Title: Dimethyladenosine transferase (DIMT1), Homo sapiens (entries 1 to 221 of 665)

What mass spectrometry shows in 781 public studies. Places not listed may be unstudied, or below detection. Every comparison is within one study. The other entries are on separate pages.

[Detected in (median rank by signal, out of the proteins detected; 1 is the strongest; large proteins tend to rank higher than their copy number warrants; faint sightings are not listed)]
- gingival epithelial cells  rank 180 of 1100 (1 study)
- HEK293 Flp-In cells  rank 540 of 8400 (1 study)
- blastocyst  rank 590 of 5800 (1 study)
- Flp-In 293 cells  rank 740 of 7700 (1 study)
- SNU-C5 cells (Homo sapiens with Escherichia coli)  rank 880 of 9100 (1 study)
- MDA-MB-231-LM2 cells  rank 770 of 5600 (1 study)
- SNU-C5 cells  rank 970 of 8000 (1 study)
- SU.86.86 cells  rank 1000 of 7900 (1 study)
- SUM159PT cells  rank 920 of 5600 (5 studies, 830 to 1500)
- PSN1 cells  rank 1200 of 8900 (1 study)
- osteosarcoma cells  rank 1100 of 7100 (1 study)
- LNCaP AI cells  rank 1100 of 6700 (1 study)
- 1321N1 cells  rank 1500 of 11000 (1 study)
- low-grade serous ovarian cancer cells  rank 830 of 3400 (1 study)
- SK-BR-3 cells  rank 1100 of 5600 (1 study)
- RPMI-8226 cells  rank 1200 of 6200 (2 studies, 1100 to 1300)
- lymphoma cell lines  rank 1600 of 9100 (1 study)
- KYSE-270 cells  rank 1500 of 8300 (1 study)
- MEL202 R625G-DEG cells  rank 1500 of 7900 (1 study)
- 2-cell embryo  rank 1300 of 6100 (1 study)
- bone marrow mesenchymal stem cells  rank 1400 of 7100 (1 study)
- SK-N-BE(2) cells (Homo sapiens with Human alphaherpesvirus 3)  rank 1300 of 5600 (1 study)
- Huh7 cells (Homo sapiens with Severe acute respiratory syndrome coronavirus 2)  rank 1500 of 7600 (1 study)
- KCNR cells  rank 1700 of 8700 (1 study)
- 293T cells (Homo sapiens with Severe acute respiratory syndrome coronavirus 2)  rank 1600 of 7600 (1 study)
- BLM cells  rank 1600 of 7700 (1 study)
- OV231 cells  rank 1500 of 7200 (1 study)
- SK-MEL-28 cells  rank 1500 of 7000 (2 studies, 780 to 2200)
- fibroblasts (Homo sapiens with Human betaherpesvirus 5)  rank 1500 of 6900 (1 study)
- trophectoderm-like cells  rank 1700 of 8600 (1 study)
- SK-MEL-147 cells  rank 1600 of 8000 (1 study)
- SEM cells  rank 1700 of 8100 (1 study)
- OV81.2 cells  rank 1600 of 7200 (1 study)
- A375 cells  rank 1500 of 5900 (12 studies, middle half 1300 to 1800)
- MIA PaCa-2 cells  rank 1500 of 6100 (9 studies, middle half 1300 to 2000)
- RKO cells  rank 1400 of 5600 (8 studies, middle half 1200 to 2100)
- Flp-In T-REx 293 cells  rank 1700 of 8300 (1 study)
- giant cell tumor of bone cells  rank 1600 of 7000 (1 study)
- T-REx-293 cells  rank 1600 of 7100 (2 studies, 1500 to 1800)
- germinal vesicle oocytes  rank 1500 of 6000 (1 study)
- A375R cells  rank 1500 of 5600 (1 study)
- HCT-15 cells  rank 1400 of 5400 (1 study)
- tumor pericytes  rank 1500 of 5600 (1 study)
- cultured cancer cells  rank 1900 of 8300 (1 study)
- TIG-3 cells  rank 1700 of 6700 (1 study)
- LP-1 cells  rank 1800 of 8100 (1 study)
- 293T cells  rank 1500 of 5400 (2 studies, 1400 to 1600)
- SK-N-BE(2)-C cells  rank 1400 of 4700 (1 study)
- naive T cells  rank 1500 of 5400 (1 study)
- HMy2.C1R cells  rank 1800 of 7700 (1 study)
- induced pluripotent stem cells  rank 1800 of 7300 (17 studies, middle half 1500 to 2100)
- K562 cells  rank 1700 of 6100 (21 studies, middle half 1300 to 2200)
- LS180 cells  rank 2200 of 11000 (1 study)
- embryonic stem cells  rank 1800 of 7100 (6 studies, 1600 to 2900)
- A2780 cells  rank 1900 of 7300 (3 studies, 1600 to 2200)
- N/TERT-1 keratinocytes  rank 1800 of 6900 (1 study)
- MRC-5 cells  rank 1300 of 3500 (1 study)
- ChiPS4 cells  rank 1400 of 3900 (1 study)
- CHP-212 cells  rank 960 of 1900 (1 study)
- NCI-H23 cells  rank 1700 of 6100 (2 studies, 1300 to 2200)
- JeKo-1 cells  rank 1700 of 5500 (1 study)
- CD4+ T cells  rank 2000 of 7700 (3 studies, 1500 to 2300)
- Jurkat cells  rank 1800 of 6200 (17 studies, middle half 1400 to 2100)
- neuroblastoma cells  rank 910 of 1600 (1 study)
- dermal microvascular endothelial cells  rank 1900 of 6700 (2 studies, 1500 to 2300)
- SF188 cells  rank 1200 of 2800 (1 study)
- Patu-T cells  rank 1200 of 2800 (1 study)
- mobilized peripheral blood CD34+ cells  rank 2100 of 8300 (1 study)
- SW1463 cells  rank 2200 of 8600 (1 study)
- UM-UC-3 cells  rank 1700 of 5200 (1 study)
- PEO1 cells  rank 1900 of 6300 (1 study)
- skin tumor  rank 1900 of 6500 (1 study)
- SCaBER cells  rank 1700 of 5400 (1 study)
- iPSC-derived cardiac cells  rank 2000 of 6800 (1 study)
- HAP1 cells  rank 2000 of 7100 (11 studies, middle half 1800 to 2400)
- SCC13 cells  rank 1600 of 4400 (1 study)
- HPNE cells  rank 1700 of 4900 (1 study)
- HCT116 cells  rank 1800 of 5800 (27 studies, middle half 1600 to 2300)
- H460 cells  rank 1700 of 4800 (2 studies, 1400 to 2000)
- stem cell-derived cerebral organoids  rank 1800 of 5600 (1 study)
- Ramos cells  rank 1600 of 4500 (5 studies, 1200 to 2000)
- prostate cancer cells  rank 2200 of 8400 (2 studies, 2000 to 2400)
- OMM2.5 cells  rank 1400 of 3400 (1 study)
- SK-N-BE(2) cells  rank 2000 of 6600 (2 studies, 1500 to 2400)
- LUHMES cells  rank 1700 of 4700 (2 studies, 1500 to 1900)
- MCF7 and T47D cells  rank 2100 of 7400 (1 study)
- T cells  rank 1600 of 4400 (5 studies, 1400 to 3400)
- NCI-H1975 cells  rank 2200 of 7900 (1 study)
- GAMG cells  rank 2100 of 7000 (2 studies, 2000 to 2100)
- WM239A cells  rank 2100 of 7200 (1 study)
- A549 cells (Homo sapiens with Influenza A virus)  rank 2100 of 7100 (4 studies, 1300 to 3100)
- HEK293 cells  rank 2000 of 6700 (38 studies, middle half 1700 to 2400)
- NALM-6 cells  rank 2300 of 8100 (1 study)
- HL-60 cells  rank 1900 of 5500 (4 studies, 1200 to 2600)
- T-ALL cells  rank 2200 of 7500 (1 study)
- iPS cells  rank 1600 of 3800 (4 studies, 1400 to 2200)
- LNCaP cells  rank 2000 of 6300 (5 studies, 1700 to 3200)
- MOLM-13 cells  rank 1900 of 5800 (3 studies, 1700 to 2900)
- HD-MB03 cells  rank 1700 of 4300 (2 studies, 1000 to 2300)
- Mast97 cells  rank 2400 of 8700 (1 study)
- oral squamous cell carcinoma  rank 1700 of 4600 (1 study)
- embryoid bodies  rank 2200 of 7200 (1 study)
- A549 cells (Homo sapiens with Human adenovirus C serotype 5)  rank 1900 of 5600 (1 study)
- KM12 cells  rank 1900 of 5500 (2 studies, 1300 to 2500)
- D283 Med cells  rank 2500 of 9600 (1 study)
- GSC456 glioblastoma stem cells  rank 2200 of 7000 (1 study)
- KMS-34 cells  rank 1800 of 4700 (1 study)
- leukemic stem/progenitor cells  rank 2300 of 7800 (1 study)
- Ewing sarcoma xenograft tumors (Homo sapiens with Mus musculus)  rank 1900 of 5600 (1 study)
- colon cancer cells  rank 2000 of 6100 (1 study)
- SH-SY5Y cells  rank 2300 of 7500 (12 studies, middle half 2100 to 2800)
- liver sinusoidal endothelial cells  rank 2200 of 6800 (1 study)
- SK-MEL-2 cells  rank 2100 of 6600 (1 study)
- QBI-293 cells  rank 2200 of 7000 (1 study)
- imBMEP-A cells  rank 1600 of 3500 (1 study)
- HFFF-TERT fibroblasts (Homo sapiens with Human betaherpesvirus 5)  rank 2100 of 6200 (1 study)
- cholangiocytes  rank 2300 of 7500 (1 study)
- osteoblasts  rank 2200 of 7100 (1 study)
- CD3+ T cells  rank 1500 of 3100 (1 study)
- SIG-M5 cells  rank 2000 of 5800 (1 study)
- RS4;11 cells  rank 2000 of 5800 (1 study)
- pancreatic cancer cells  rank 2100 of 6300 (3 studies, 1900 to 4000)
- CD8+ T cells  rank 1400 of 2600 (1 study)
- Merkel cell carcinoma xenograft tumor (Homo sapiens with Mus musculus)  rank 2800 of 11000 (1 study)
- MAST109 cells  rank 2500 of 8700 (1 study)
- Huh7 cells (Homo sapiens with MERS coronavirus)  rank 2200 of 6900 (1 study)
- HEK293T cells  rank 2000 of 5600 (36 studies, middle half 1600 to 2300)
- MelJuSo cells  rank 1900 of 5000 (2 studies, 1400 to 2500)
- induced regulatory T cells  rank 1600 of 3500 (1 study)
- BJ-5ta cells  rank 2200 of 6400 (1 study)
- memory T cells  rank 2000 of 5500 (1 study)
- A1847 cells  rank 1800 of 4400 (1 study)
- ME-1 cells  rank 2100 of 5800 (1 study)
- A431 cells  rank 2400 of 7900 (3 studies, 1800 to 3000)
- UT-7 cells  rank 2100 of 5900 (1 study)
- hematopoietic stem cells  rank 1600 of 3500 (1 study)
- glioblastoma cells  rank 2300 of 7200 (3 studies, 1200 to 5300)
- MDA-MB-231 cells  rank 2000 of 5300 (26 studies, middle half 1800 to 2700)
- RD cells  rank 2400 of 7700 (2 studies, 2100 to 2700)
- PLB-985 cells  rank 2100 of 5900 (1 study)
- AC16 cells  rank 2200 of 6500 (2 studies, 2000 to 2500)
- A549 cells  rank 2200 of 6500 (23 studies, middle half 2000 to 2800)
- SKOV3-IP1 cells  rank 2200 of 6300 (1 study)
- MDA-MB-468 cells  rank 2300 of 6700 (3 studies, 1100 to 2600)
- EA.hy926 cells  rank 2500 of 7900 (2 studies, 2400 to 2500)
- Calu-3 cells (Homo sapiens with Severe acute respiratory syndrome coronavirus 2)  rank 2400 of 7400 (3 studies, 2200 to 3500)
- renal proximal tubular epithelial cells (Homo sapiens with BK polyomavirus)  rank 2400 of 7500 (1 study)
- activated CD4+ T cells  rank 1600 of 3400 (1 study)
- SW620 cells  rank 2300 of 6700 (4 studies, 1700 to 2400)
- VCaP cells  rank 2200 of 6300 (2 studies, 2200 to 2300)
- U1 cells (Homo sapiens with Human immunodeficiency virus 1)  rank 2300 of 6400 (1 study)
- renal proximal tubular epithelial cells  rank 2500 of 7500 (1 study)
- Panc-1 cells  rank 2300 of 6600 (5 studies, 1700 to 3000)
- OVCAR-3 cells  rank 2700 of 8700 (2 studies, 2600 to 2700)
- Kasumi-1 cells  rank 2100 of 5200 (2 studies, 1800 to 2400)
- OCI-Ly1 cells  rank 2600 of 7900 (1 study)
- SD-1 cells  rank 2200 of 5700 (1 study)
- 143B cells  rank 2000 of 4500 (1 study)
- ML-2 cells  rank 2200 of 5800 (1 study)
- colorectal tumor  rank 2900 of 10000 (1 study)
- cancer cell lines  rank 2400 of 6900 (2 studies, 2100 to 2800)
- iPSC-derived neuronal cells  rank 2600 of 7600 (1 study)
- U-87 MG cells  rank 2600 of 7900 (2 studies, 2000 to 3200)
- RC-K8 cells  rank 2600 of 7800 (1 study)
- OCI-AML2 cells  rank 2100 of 5200 (2 studies, 1800 to 2400)
- MCF10A cells  rank 2500 of 7200 (5 studies, 850 to 2900)
- iPSC-derived cardiomyocyte differentiation culture  rank 2000 of 4400 (1 study)
- A549 cells (Homo sapiens with Severe acute respiratory syndrome coronavirus 2)  rank 2000 of 4500 (3 studies, 1800 to 3000)
- iPSC-derived midbrain progenitor cells  rank 2400 of 6700 (1 study)
- EOL-1 cells  rank 2300 of 5900 (1 study)
- neural progenitor cells  rank 2500 of 7300 (3 studies, 1300 to 3000)
- BE(2)-C cells  rank 2200 of 5400 (2 studies)
- AsPC-1 cells  rank 2200 of 5300 (2 studies, 2000 to 2400)
- pelvis bone marrow  rank 2200 of 5500 (1 study)
- colorectal cancer organoids  rank 2400 of 6300 (2 studies, 2200 to 2600)
- MV4-11 cells  rank 2500 of 6700 (5 studies, 2000 to 2700)
- pluripotent stem cells  rank 2300 of 5600 (1 study)
- HFFF-TERT fibroblasts (Homo sapiens with Vaccinia virus)  rank 2500 of 6900 (2 studies, 2200 to 2800)
- T24 cells  rank 2300 of 5700 (3 studies, 1600 to 3300)
- fibroblasts  rank 2300 of 5700 (6 studies, 1400 to 3800)
- HepG2 cells  rank 2500 of 7000 (16 studies, middle half 2300 to 2800)
- head and neck squamous cell carcinoma tumor  rank 2900 of 9200 (1 study)
- Burkitt lymphoma tumor  rank 2100 of 4900 (1 study)
- HFFF-TERT fibroblasts  rank 2500 of 6900 (2 studies, 2100 to 2900)
- RD cells (Homo sapiens with Enterovirus A71)  rank 1500 of 2600 (1 study)
- THP-1 cells  rank 2300 of 6000 (11 studies, middle half 2200 to 3000)
- LS174T cells  rank 2300 of 6000 (1 study)
- prostate tumor orthograft (Homo sapiens with Mus musculus)  rank 1600 of 3000 (1 study)
- U2OS cells  rank 2200 of 5200 (18 studies, middle half 1800 to 3000)
- OCI-AML5 cells  rank 2300 of 5900 (1 study)
- bladder cancer cell lines  rank 2100 of 4900 (1 study)
- CD4+ CAR-T cells  rank 2200 of 5100 (1 study)
- MCF-7 cells  rank 2500 of 6500 (18 studies, middle half 2300 to 2800)
- Caco-2 cells  rank 2300 of 5800 (2 studies, 2100 to 2500)
- HPAF-II cells  rank 2100 of 4900 (1 study)
- C1R cells  rank 1500 of 2200 (1 study)
- KG-1 cells  rank 2400 of 6000 (1 study)
- IMR-90 cells  rank 2700 of 7500 (1 study)
- SW480 cells  rank 2600 of 6900 (7 studies, 2000 to 3000)
- Calu-3 cells  rank 2700 of 7400 (2 studies, 1900 to 3400)
- hESC-derived organoids  rank 2600 of 7200 (1 study)
- Capan-2 cells  rank 2200 of 4900 (1 study)
- CD4+CCR6+ T cells  rank 2200 of 5000 (1 study)
- A549 cells (Homo sapiens with Influenza B virus)  rank 2300 of 5300 (1 study)
- Huh7 cells (Homo sapiens with SARS coronavirus)  rank 2500 of 6500 (1 study)
- NCI-H2030 cells  rank 2300 of 5600 (2 studies, 2100 to 2500)
- OPM-2 cells  rank 2800 of 8100 (1 study)
- K029A cells  rank 2500 of 6600 (1 study)
- KM12SM cells  rank 2600 of 6700 (1 study)
- Huh7 cells  rank 2700 of 7400 (9 studies, middle half 2300 to 2900)
- urothelial cells  rank 2700 of 7500 (1 study)
- ES-2 cells  rank 2200 of 4800 (1 study)
- lung  rank 3000 of 8800 (3 studies, 3000 to 4800)
- A673 cells  rank 2400 of 5900 (2 studies, 1100 to 3800)
- A549-hACE2 cells (Homo sapiens with Severe acute respiratory syndrome coronavirus 2)  rank 2600 of 6700 (1 study)
- HT-1080 cells  rank 2200 of 5000 (5 studies, 1900 to 2700)
- N/TERT keratinocytes  rank 2200 of 4700 (1 study)
- neural stem cells  rank 2900 of 8400 (2 studies, 2500 to 3300)
- gastric cancer cell lines  rank 2800 of 7500 (1 study)
- KM12L4a cells  rank 2400 of 5600 (1 study)
- urothelial cells (Homo sapiens with BK polyomavirus)  rank 2800 of 7500 (1 study)